== SAMM50 – SAMM50 sorting and assembly machinery component in Canis lupus ==

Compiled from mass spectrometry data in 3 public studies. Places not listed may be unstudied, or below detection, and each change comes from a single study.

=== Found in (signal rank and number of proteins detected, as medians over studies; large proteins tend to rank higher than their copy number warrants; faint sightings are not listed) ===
SI-6 cells (Canis lupus familiaris with Influenza A virus); no. 840 of 1300 (1 study)
MDCK cells (Canis lupus familiaris with Influenza A virus); no. 870 of 1300 (1 study)

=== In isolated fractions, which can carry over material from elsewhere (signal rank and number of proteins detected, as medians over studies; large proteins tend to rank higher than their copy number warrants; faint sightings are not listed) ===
distal colon, mucus; no. 960 of 3600 (1 study)

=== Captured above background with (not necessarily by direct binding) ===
claudin 15 pull-down vs GFP alone, in anti-GFP pull-downs from MDCK-C7 cells expressing tagged human claudins or GFP: quantified only in Claudin 15 (n=4)
claudin 18.1 pull-down vs GFP alone, in anti-GFP pull-downs from MDCK-C7 cells expressing tagged human claudins or GFP: quantified only in Claudin 18.1 (n=4)